pflB – Formate acetyltransferase in Staphylococcus aureus

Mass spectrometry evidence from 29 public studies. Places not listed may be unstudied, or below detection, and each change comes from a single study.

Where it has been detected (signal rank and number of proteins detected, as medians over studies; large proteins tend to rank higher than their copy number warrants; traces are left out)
cultured cells	rank 32 of 1300 (21 studies, middle half 7 to 290)
kidney abscess (Mus musculus with Staphylococcus aureus)	rank 360 of 2100 (1 study)
abscess interface (Mus musculus with Staphylococcus aureus)	rank 1200 of 2200 (1 study)

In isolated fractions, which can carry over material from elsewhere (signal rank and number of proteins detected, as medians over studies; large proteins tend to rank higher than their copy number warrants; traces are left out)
cultured cells, cytoplasm	rank 2 of 730 (1 study)
cultured cells, cell surface	rank 4 of 560 (3 studies, 2 to 9)
cultured cells, insoluble fraction	rank 13 of 600 (1 study)
cultured cells, culture medium	rank 69 of 550 (2 studies, 18 to 120)

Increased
A549 cell infection environment vs TSB medium, in ciprofloxacin-resistant Staphylococcus aureus (strain NCTC 8325 background): 14-fold (n=3)
A549 cell infection environment vs TSB medium, in ciprofloxacin-sensitive Staphylococcus aureus (strain NCTC 8325 background): 5.1-fold (n=3)
monensin-resistant mutant 2 vs susceptible parent strain, in Staphylococcus aureus USA300 JE2 strains grown in Mueller-Hinton broth: 1.7-fold (n=2)
monensin-resistant mutant 3 vs susceptible parent strain, in Staphylococcus aureus USA300 JE2 strains grown in Mueller-Hinton broth: 4.7-fold (n=2)
monensin-resistant mutant 4 vs susceptible parent strain, in Staphylococcus aureus USA300 JE2 strains grown in Mueller-Hinton broth: 8.3-fold (n=2)
6 h vs 3 h of growth, in cells of Staphylococcus aureus USA300 LAC grown in TSB: 4.6-fold (n=4)
16 h vs 3 h of growth, in cells of Staphylococcus aureus USA300 LAC grown in TSB: 5.1-fold (n=4)
growth in milk vs growth on bovine serum, in Staphylococcus aureus JE2 (MRSA) cultures grown on agar: 7-fold (n=5)

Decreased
stationary phase vs exponential phase, in Staphylococcus aureus NCTC8325 cultures in Mueller-Hinton broth: 3.3-fold (n=4)
nanopillar surface NW-850-5 vs smooth titanium control surface, in Staphylococcus aureus Newman cells recovered from titanium discs after 24 h: 2.7-fold (n=3)
xdrA mutant vs wild type, mid-exponential phase (5 h), in secreted proteins (TCA-precipitated culture supernatant) of Staphylococcus aureus USA300 LAC grown in TSB for 5 h: 2.9-fold (n=3)
xdrA mutant vs wild type, stationary phase (15 h), in secreted proteins (TCA-precipitated culture supernatant) of Staphylococcus aureus USA300 LAC grown in TSB for 15 h: 2.6-fold (n=3)
crizotinib (0.5x MIC, 1 h) vs untreated, in S. aureus Newman cultured in TSB: 1.6-fold (n=3)
ciprofloxacin-resistant vs ciprofloxacin-sensitive strain, both in TSB medium, in ciprofloxacin-resistant Staphylococcus aureus (strain NCTC 8325 background) vs ciprofloxacin-sensitive Staphylococcus aureus (strain NCTC 8325 background): 4.4-fold (n=3)
500 µM 2,2-dipyridyl (6 h) vs untreated, in Staphylococcus aureus USA300 LAC wild-type cells grown in TSB: 11-fold (n=3)
6 µM L15 (5 h) vs DMSO, in Staphylococcus aureus USA300 Lac (JE2) cells: 2.5-fold (n=4)
cefazolin (16 µg/mL) vs untreated, in Staphylococcus aureus USA300 JE2 cultures in BHI broth: 4-fold (n=3)
growth on bovine serum vs growth on BHI, in Staphylococcus aureus JE2 (MRSA) cultures grown on agar: 25-fold (n=5)
growth in milk vs growth on BHI, in Staphylococcus aureus JE2 (MRSA) cultures grown on agar: 3.9-fold (n=5)

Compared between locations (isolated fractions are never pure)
abscess vs cortex, 4 days post infection, in Mus musculus: quantified only in Abscess 4 dpi (n=3)

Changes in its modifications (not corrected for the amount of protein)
S641 phosphorylation (Q2G1D8): stp deletion vs wild type, both at pH 5.5, in Staphylococcus aureus NCTC 8325 cells: 1.7-fold higher (n=4)
S644 phosphorylation (Q2G1D8): stp deletion vs wild type, both at pH 5.5, in Staphylococcus aureus NCTC 8325 cells: 2.9-fold higher (n=4)
S645 phosphorylation (Q2G1D8): stp deletion vs wild type, in Staphylococcus aureus cultures exposed to acidic DMEM: 2.5-fold higher (n=4)
S645 phosphorylation (Q2G1D8): acidic pH 5.5 vs pH 7.4, wild type, in Staphylococcus aureus NCTC 8325 cells: 1.8-fold lower (n=4)
S742 phosphorylation (Q2G1D8): acidic pH 5.5 vs pH 7.4, wild type, in Staphylococcus aureus NCTC 8325 cells: 3.4-fold lower (n=4)
T381 phosphorylation (Q2G1D8): stp deletion vs wild type, in Staphylococcus aureus cultures exposed to acidic DMEM: 1.6-fold lower (n=4)